Title: Targeted polar metabolites in untreated mouse AML12 hepatocyte cells

AML12 is a non-transformed mouse hepatocyte cell line. Here it was grown without treatment as the control for experiments testing whether tumour-derived signals, such as 4T1 breast cancer-conditioned medium or TNF-alpha, switch on nicotinamide N-methyltransferase (NNMT) in liver cells. NNMT moves a methyl group from S-adenosylmethionine (SAM) onto nicotinamide, producing 1-methylnicotinamide (MNAM) and S-adenosylhomocysteine (SAH). The targeted panel covers this methylation pathway together with urea-cycle amino acids.

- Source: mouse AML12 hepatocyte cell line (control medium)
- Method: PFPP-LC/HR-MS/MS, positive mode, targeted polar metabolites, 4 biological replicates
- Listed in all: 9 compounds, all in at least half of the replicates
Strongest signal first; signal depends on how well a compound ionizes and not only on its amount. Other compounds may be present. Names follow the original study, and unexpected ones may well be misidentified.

Arginine; beta-Alanine; 1-Methylnicotinamide; S-Adenosylmethionine; Aspartic acid; Cytidine; Ornithine; Citrulline; S-Adenosylhomocysteine.

Arginine, which the culture medium supplies, gives the strongest signal, while the urea-cycle intermediates ornithine and citrulline are far lower. MNAM is well above its co-substrate SAM and its co-product SAH, which fits NNMT activity in these cells. The four replicates are culture wells of a single cell line, not independent animals.